**PDE1C (Dual specificity calcium/calmodulin-dependent 3',5'-cyclic nucleotide phosphodiesterase 1C), Homo sapiens**

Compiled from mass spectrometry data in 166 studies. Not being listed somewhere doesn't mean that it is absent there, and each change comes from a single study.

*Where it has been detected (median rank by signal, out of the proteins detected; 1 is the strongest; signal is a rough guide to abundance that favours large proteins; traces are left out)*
- glioma stem cells  no. 500 of 7000 (3 studies, 500 to 4500)
- anterior lens capsule  no. 510 of 5500 (1 study)
- U251 cells  no. 580 of 5400 (3 studies, 470 to 2500)
- MD55A3 cells  no. 830 of 7700 (1 study)
- 1BR3-hTERT cells  no. 990 of 7400 (1 study)
- iPSC-derived astrocytes (Homo sapiens with JC polyomavirus)  no. 1000 of 7600 (1 study)
- SNU-423 cells  no. 1000 of 6600 (1 study)
- Hs 578T cells  no. 940 of 5500 (1 study)
- heart left ventricle  no. 1200 of 5500 (3 studies, 1000 to 1700)
- SK-HEP-1 cells  no. 990 of 3600 (1 study)
- bone marrow stromal stem cells  no. 1000 of 3700 (1 study)
- glioblastoma stem cells  no. 920 of 2900 (2 studies, 400 to 1400)
- K029A cells  no. 1400 of 6300 (1 study)
- SaOS-2 cells  no. 1500 of 7000 (1 study)
- glioblastoma cells  no. 1700 of 8700 (2 studies, 680 to 2700)
- left ventricle  no. 1300 of 5000 (5 studies, 1100 to 1900)
- MelJuso cells  no. 1100 of 3400 (1 study)
- KGN cells  no. 1200 of 4200 (2 studies, 1000 to 1500)
- glioblastoma primary cells  no. 1100 of 3200 (1 study)
- prefrontal cortex  no. 1800 of 8500 (1 study)
- left ventricle myocardium  no. 1000 of 2700 (2 studies, 970 to 1100)
- luminal progenitor cells  no. 1600 of 5800 (1 study)
- ARPE-19 cells  no. 1900 of 8300 (1 study)
- LN-229 cells  no. 1100 of 2900 (1 study)
- hTERT RPE-1 cells  no. 1900 of 7800 (2 studies, 1700 to 2100)
- heart  no. 1400 of 4200 (3 studies, 1400 to 1800)
- osteoblasts  no. 2000 of 7100 (1 study)
- patient-derived glioblastoma cells  no. 1600 of 4100 (1 study)
- SK-MEL-147 cells  no. 2200 of 8000 (1 study)
- A375 cells  no. 2000 of 6000 (12 studies, middle half 1600 to 2700)
- mesenchymal stem cells  no. 2200 of 7500 (1 study)
- hCMEC/D3 cells  no. 1400 of 3200 (1 study)
- skin fibroblasts  no. 2200 of 7300 (2 studies, 1400 to 2900)
- right atrium  no. 2000 of 5200 (2 studies, 1600 to 2400)
- right ventricle myocardium  no. 1400 of 2600 (1 study)
- CA1 region of hippocampus  no. 2000 of 5300 (1 study)
- substantia nigra  no. 2000 of 5000 (2 studies, 890 to 3100)
- frontal cortex  no. 2100 of 5500 (2 studies, 1800 to 2400)
- medulloblastoma tumor  no. 2600 of 8300 (1 study)
- mesangial cells  no. 2300 of 6800 (1 study)
- interventricular septum  no. 2100 of 5400 (1 study)
- BT-549 cells  no. 2000 of 4800 (1 study)
- white matter  no. 1600 of 3100 (4 studies, 240 to 2500)
- entorhinal cortex  no. 2000 of 4800 (1 study)
- synovial fibroblasts  no. 2300 of 6000 (1 study)
- bone marrow mesenchymal stromal cells  no. 2100 of 4800 (2 studies)
- myocardium  no. 1600 of 2800 (1 study)
- sensorimotor cortex  no. 1700 of 3200 (1 study)
- left atrium  no. 2200 of 5300 (1 study)
- parietal cortex  no. 1900 of 3700 (1 study)
- medulloblastoma  no. 2800 of 7700 (2 studies, 2500 to 3200)
- low-grade serous ovarian cancer cells  no. 1900 of 3400 (1 study)
- ES-2 cells  no. 2300 of 4800 (1 study)
- middle temporal gyrus  no. 1900 of 3200 (1 study)
- brain  no. 2300 of 4700 (5 studies, 580 to 3800)
- HFFF2 cells  no. 2700 of 6700 (1 study)
- fibroblasts (Homo sapiens with Murine respirovirus)  no. 2900 of 7300 (1 study)
- A375R cells  no. 2600 of 5600 (1 study)
- temporal lobe  no. 2100 of 3800 (1 study)
- cerebral cortex  no. 2600 of 5500 (4 studies, 900 to 3400)
- MRC-5 cells  no. 2700 of 5900 (1 study)
- MRC-5 cells (Homo sapiens with Simian adenovirus Y25 with Severe acute respiratory syndrome coronavirus 2)  no. 2700 of 5900 (1 study)
- cerebellum  no. 2200 of 3900 (1 study)
- right atrial appendage  no. 2300 of 3900 (1 study)
- motor cortex  no. 2000 of 3000 (1 study)
- brainstem  no. 2300 of 4000 (1 study)
- iPSC-derived astrocytes  no. 2900 of 6100 (2 studies, 2600 to 3100)
- Hep3B2.1-7 cells  no. 3100 of 6600 (1 study)
- fibroblasts  no. 3000 of 6000 (2 studies, 2900 to 3100)
- temporal cortex  no. 2700 of 4800 (2 studies, 2400 to 2900)
- dental pulp stem cells  no. 2600 of 4400 (1 study)
- diffuse intrinsic pontine glioma cells  no. 2400 of 3800 (1 study)
- premotor cortex  no. 2400 of 3700 (1 study)
- hippocampus  no. 2600 of 4200 (3 studies, 2500 to 2800)
- occipital cortex  no. 2500 of 3800 (1 study)
- coronary artery smooth muscle cells  no. 2600 of 4000 (1 study)
- cortical organoids  no. 3000 of 5400 (2 studies, 2900 to 3100)
- A549-hACE2 cells (Homo sapiens with Severe acute respiratory syndrome coronavirus 2)  no. 3400 of 6700 (1 study)
- synovial membrane  no. 3500 of 7000 (1 study)
- iPSC-derived cortical neurons  no. 2900 of 4600 (1 study)
- A549-ACE2 cells (Homo sapiens with Severe acute respiratory syndrome coronavirus 2)  no. 3400 of 6300 (1 study)
- A549-hACE2 cells  no. 3500 of 6700 (1 study)
- A549-ACE2 cells  no. 3500 of 6300 (1 study)
- TIG-3 cells  no. 3600 of 6700 (1 study)
- perirhinal cortex  no. 3100 of 4900 (1 study)
- foreskin fibroblasts  no. 3800 of 7200 (1 study)
- DAOY cells  no. 3500 of 5900 (2 studies, 3100 to 3900)
- BJ-5ta cells  no. 3700 of 6400 (1 study)
- COR-L24 cells  no. 4400 of 8500 (1 study)
- induced neurons  no. 4000 of 6800 (2 studies, 3000 to 4900)
- HMC3 cells  no. 4400 of 8200 (1 study)
- hepatic stellate cells  no. 4100 of 6400 (1 study)
- iPSC-derived neurons  no. 4300 of 6900 (3 studies, 4100 to 5800)
- A549 cells  no. 4600 of 7700 (4 studies, 2800 to 6500)
- kidney tubular epithelial cells  no. 5000 of 9200 (1 study)
- IMR-90 cells  no. 4700 of 7500 (1 study)
- HCT116 cells  no. 5200 of 9000 (1 study)
- HFFF2 cells (Homo sapiens with Human betaherpesvirus 5)  no. 4600 of 6800 (1 study)
- HFFF-TERT fibroblasts (Homo sapiens with human cytomegalovirus)  no. 4900 of 7300 (1 study)
- valve interstitial cells  no. 5200 of 7600 (1 study)

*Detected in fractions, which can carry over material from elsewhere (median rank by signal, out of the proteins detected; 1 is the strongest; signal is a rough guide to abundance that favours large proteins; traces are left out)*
- brain white matter, myelin  no. 620 of 4600 (1 study)
- iPSC-derived astrocytes, extracellular vesicles (Homo sapiens with JC polyomavirus)  no. 1000 of 3600 (1 study)
- iPSC-derived astrocytes, extracellular vesicles  no. 1100 of 3600 (1 study)
- cerebral cortex, synaptoneurosomes  no. 1400 of 5400 (1 study)
- spinal cord, synaptoneurosomes  no. 1500 of 5500 (1 study)

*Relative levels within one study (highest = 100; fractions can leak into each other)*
- central nervous system cancer cell lines 100, thyroid cancer cells 21, kidney cancer cell lines 11, pleura cancer cell lines 10, down to haematopoietic and lymphoid cancer cell lines 6
- BT-549 cells 100, HCC1187 cells 23, HCC1937 cells 11, HCC1569 cells 10, down to LCC2 cells 5
- BT-549 cells 100, HCC1937 cells 27, SUM185PE cells 19, MDA-MB-231 cells 18, down to HCC2157 cells 15
- foreskin fibroblasts 100, embryoid bodies 29, embryonic stem cells 28
- RPE1 cells 100, U2OS cells 12, HEK293T cells 1, HCT116 cells 1
- SNU-387 cells 100, PH5CH hepatocytes 29, SNU-182 cells 7, HuH-6 cells 1, down to HepG2 cells 1
- SK-MEL-147 cells 100, LPS141 cells 8
- SNU-387 cells 100, PH5CH cells 29, PH5CH-LTm cells 18, SNU-182 cells 7, down to HepG2 cells 1
- GIN31 cells 100
- GIN31 cells membranes 100, GIN28 cells membranes 15

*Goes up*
- human BT-549 breast cancer cells vs human MCF-10A breast epithelial cells | BT-549 triple-negative breast cancer cells vs non-tumorigenic MCF-10A cells | 4.7× (n=9)
- human Calu-3 cells | SARS-CoV-2 infection (24 h) vs mock | 1.6× (n=3)
- 10-week cortical organoids differentiated from human induced pluripotent stem cells vs human induced pluripotent stem cells (UCLiOO017-A-1 line) | cortical organoids (IDMA medium) vs undifferentiated iPSCs | quantified only in IDMA organoid (n=3)
- human hTERT RPE-1 retinal pigment epithelial cells | ionizing radiation-induced senescence vs proliferating cells | 2.9× (n=4)
- H9 human embryonic stem cells differentiating into induced neurons by NGN2 induction | day 1 vs day 0 of neuronal differentiation | 1.5× (n=2)
- H9 human embryonic stem cells differentiating into induced neurons by NGN2 induction | day 2 vs day 0 of neuronal differentiation | 2.1× (n=2)
- H9 human embryonic stem cells differentiating into induced neurons by NGN2 induction | day 4 vs day 0 of neuronal differentiation | 2.7× (n=2)
- H9 human embryonic stem cells differentiating into induced neurons by NGN2 induction | day 6 vs day 0 of neuronal differentiation | 2.9× (n=2); this study has 3 more such comparisons
- human iPSC-derived cells carrying doxycycline-inducible NGN2, cultured feeder-free | day 7 of neuronal induction vs undifferentiated iPSCs | quantified only in Day 7 neurons (n=3)
- human iPSC-derived cells carrying doxycycline-inducible NGN2, cultured feeder-free | day 14 of neuronal induction vs undifferentiated iPSCs | quantified only in Day 14 neurons (n=3)
- human JMSU1 bladder cancer cells | erdafitinib-resistant vs parental | quantified only in resistant (n=3)
- human K029A melanoma cells | chronic BRAF-inhibitor resistant vs parental, both DMSO-treated | 28× (n=3)
- human K029A melanoma cells | pitavastatin plus GGPP vs pitavastatin alone, in BRAF-inhibitor resistant cells | 1.7× (n=3)
- hSYN1::dTomato-positive cells FACS-sorted from telencephalic organoids grown from human H9 dual reporter stem cells | day 120 vs day 40 in hSYN1::dTomato+ neurons | 1.7× (n=3)
- pancreatic cells differentiated in vitro from human embryonic stem cell line HUES8 | day 59 duct-like organoids vs day 13 pancreatic progenitors | 2.3× (n=3)
- human RPE1 cells arrested in G1 with palbociclib | palbociclib alone (enlarged) vs palbociclib plus Torin1 for 6 days | 1.7× (n=3)
- human RPE1 cells arrested in G1 with palbociclib | enlarged cells vs contact-inhibited cells, both in palbociclib for 6 days | 1.7× (n=3)
- in vitro differentiated human SGBS adipocytes | 10 µM TBBPA vs DMSO (8 days) | 1.6× (n=4)
- intact dorsal forebrain-enriched telencephalic organoids grown from human H9 embryonic stem cells | day 90 vs day 60 | 1.7× (n=3)
- human TIG-3 diploid fibroblasts and lines derived from them | hTERT and SV40 T antigen immortalized vs parental | 12× (n=4)
- human U251 glioblastoma cells under continuous temozolomide treatment | temozolomide for 6 days vs untreated | 1.9× (n=5)

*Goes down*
- human bone marrow-derived mesenchymal stromal cells expanded in culture | adipogenic differentiation (14 days) vs undifferentiated | 5.3× (n=5)
- surgically resected breast tissue from patients with triple-negative breast cancer | triple-negative breast tumor vs matched adjacent non-tumor tissue | 3× (n=9)
- cultured human cells (FamC set) | Torin plus ATR inhibitor vs Torin alone | 1.3× (n=4)
- human neural stem cells differentiated in culture for 14 days vs human neural stem cells in culture | 14 days of differentiation (PBS) vs undifferentiated | 3.9× (n=3)
- adipocytes differentiated in culture from stromal vascular fraction cells of human subcutaneous adipose tissue | rosiglitazone vs solvent control | quantified only in solvent (n=7)
- frontal cortex tissue homogenates from human donors | cerebral amyloid angiopathy vs non-demented controls (Braak 0-3) | 2.2× (n=5)
- patient-derived GNS166 glioma stem cells | 5 µM DDI199 (48 h) vs untreated | 1.7× (n=3)
- patient-derived GNS166 glioma stem cells cultured as adherent neural stem cell cultures | 5 µM FRB44 vs untreated | 1.8× (n=4)
- patient-derived GNS166 glioma stem cells cultured as adherent neural stem cell cultures | 5 µM FRB56 vs untreated | 2.1× (n=4)
- human HMC3 microglial cells | narciclasine (24 h) vs DMSO | 1.5× (n=3)
- human HMC3 microglial cells | Torin2 (24 h) vs DMSO | 1.7× (n=3)
- human Hs578T breast cancer cells | CD44 siRNA knockdown vs control | 1.3× (n=3)
- NP-40-insoluble fraction of human IMR90 lung fibroblasts | replicative senescent vs proliferative | quantified only in Proliferative (n=4)
- NP-40-soluble fraction of human IMR90 lung fibroblasts | replicative senescent vs proliferative | 5.1× (n=4)
- NP-40-soluble fraction of human IMR90 lung fibroblasts | replicative senescent vs proliferative, both ATP-supplemented | 5× (n=4)
- total lysate of human IMR90 lung fibroblasts | replicative senescent vs proliferative | 5.5× (n=4)
- proliferative early-passage human IMR90 lung fibroblasts | DMAG-17 (3 days) vs untreated | 2.1× (n=3)
- human IMR90 lung fibroblasts | replicative senescent vs proliferative cells | 1.9× (n=4)
- human IMR90 lung fibroblasts | replicative senescence vs proliferative cells | 4.1× (n=4)
- human IMR90 lung fibroblasts | replicative senescence vs proliferative | 4× (n=4)
- human IMR90 lung fibroblasts | replicative senescence vs proliferative, both treated with 8 uM Bortezomib for 4 h | 3.8× (n=4)
- small extracellular vesicles from the supernatant of human iPSC-derived astrocytes | TNFα and IL-1β stimulation (14 days) vs unstimulated | 2.7× (n=5)
- human K029A melanoma cells | pitavastatin (24 h) vs DMSO, in BRAF-inhibitor resistant cells | 1.6× (n=3)
- chronically BRAF-inhibitor adapted human K029A melanoma cells | pitavastatin (24 h) vs DMSO, in LacZ-expressing cells | 1.3× (n=3)
- human LX-2 hepatic stellate cell line lysates | TGF-β1 vs untreated | quantified only in Control (n=6)
- human MDA-MB-231 breast cancer cells | palbociclib (7 days) vs DMSO, in serum-containing medium | 1.9× (n=2)
- human MDA-MB-231 breast cancer cells | palbociclib (7 days) vs DMSO, serum-free medium for the last 24 h | 1.4× (n=3)
- human OVCAR-8 ovarian cancer cells | ATG9A knockout vs sgGAL4 control | 2.4× (n=3)
- in vitro differentiated human SGBS adipocytes | rosiglitazone vs DMSO (8 days) | 1.7× (n=3)
- in vitro differentiated human SGBS adipocytes | 10 µM TBBPS vs DMSO (8 days) | 1.6× (n=4)
- human SH-SY5Y neuroblastoma cells | differentiation for 10 days vs undifferentiated, wild type | 1.9× (n=3)
- human TIG-3 diploid fibroblasts and lines derived from them | c-Myc transformed vs immortalized parent line | 3.5× (n=4)
- human TIG-3 diploid fibroblasts and lines derived from them | H-RAS G12V transformed vs immortalized parent line | 3.1× (n=4)
- human U251 glioblastoma cells | 10 µM L41 (72 h) vs untreated | 1.7× (n=3)
- human UM-Chor1 chordoma cells expressing Cas9 | TBXT-inhibiting DARPin D4 vs control DARPin E3_5, both with non-targeting sgRNA | 2.3× (n=3)
- laser-microdissected formalin-fixed post-mortem human brain tissue | MS chronic inactive lesion vs control white matter | quantified only in control white matter (n=3)

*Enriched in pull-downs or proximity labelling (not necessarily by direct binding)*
- streptavidin pull-downs from patient-derived glioblastoma culture U3047MG | endocytosed biotinylated capture vs control capture, hypoxia | 4.5× (n=3)

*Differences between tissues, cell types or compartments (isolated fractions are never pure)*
- cortical brain tissue of healthy adult humans | isolated cerebral vessels vs bulk cortical tissue | 9.2× lower (n=4)
- Homo sapiens | fibroblasts vs iPSCs | 17× higher (n=3)
- Homo sapiens | foreskin fibroblasts vs H9 embryonic stem cells | 3.3× higher (n=3)
- Homo sapiens | HLE cells vs PH5CH hepatocytes | quantified only in PH5CH (n=3)

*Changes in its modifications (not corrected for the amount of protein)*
- S148 phosphorylation (Q14123): human cardiac myocytes (HCM) in culture | 10% serum (10 min) vs untreated | 1.6× higher (n=4)
- S148 phosphorylation (Q14123): human U251 glioblastoma cells | 10 µM L41 (72 h) vs untreated | 1.7× lower (n=4)
- S148 phosphorylation (Q14123): human U251 glioblastoma cells | 10 µM ALGERNON (72 h) vs untreated | 1.6× higher (n=4)
- S3 phosphorylation (Q14123): human RPE1 epithelial cells | DYRK1B-SFB overexpression (doxycycline, 36 h) vs DYRK1B control line | 2.2× higher (n=2)
- S3 phosphorylation (Q14123): human RPE-1 retinal pigment epithelial cells | DYRK1A(WT)-SFB overexpression vs parental | 2.3× higher (n=4)
- S3 phosphorylation (Q14123): human RPE-1 retinal pigment epithelial cells | kinase-dead DYRK1A(K188R)-SFB vs wild-type DYRK1A-SFB overexpression | 3.2× lower (n=4)
- S451 phosphorylation (Q14123): human RPE-1 retinal pigment epithelial cells | kinase-dead DYRK1A(K188R)-SFB vs wild-type DYRK1A-SFB overexpression | 1.4× lower (n=4)
- S468 phosphorylation (Q14123): human RPE1 epithelial cells | DYRK1B-SFB overexpression (doxycycline, 36 h) vs DYRK1B control line | 1.6× higher (n=2)
- S469 phosphorylation (Q14123): human RPE1 epithelial cells | DYRK1B-SFB overexpression (doxycycline, 36 h) vs DYRK1B control line | 1.4× higher (n=2)
- S469 phosphorylation (Q14123): human RPE-1 retinal pigment epithelial cells | kinase-dead DYRK1A(K188R)-SFB vs wild-type DYRK1A-SFB overexpression | 2.3× lower (n=4)
- S469 phosphorylation (Q14123): differentiated human SGBS adipocytes at day 12 vs human SGBS preadipocytes | differentiated adipocytes (solvent) vs preadipocytes | quantified only in preadipocytes (n=4)
- S469 phosphorylation (Q14123): human U251 glioblastoma cells | 10 µM L41 (72 h) vs untreated | 2.2× lower (n=4)
- S472 phosphorylation (Q14123): human cardiac myocytes (HCM) in culture | 10% serum (10 min) vs untreated | 9.6× higher (n=4)
- T5 phosphorylation (Q14123): human RPE1 epithelial cells | DYRK1B-SFB overexpression (doxycycline, 36 h) vs DYRK1B control line | 2.4× higher (n=2)
- Y503 phosphorylation (Q14123): human cardiac myocytes (HCM) in culture | 10% serum (10 min) vs untreated | 41× lower (n=4)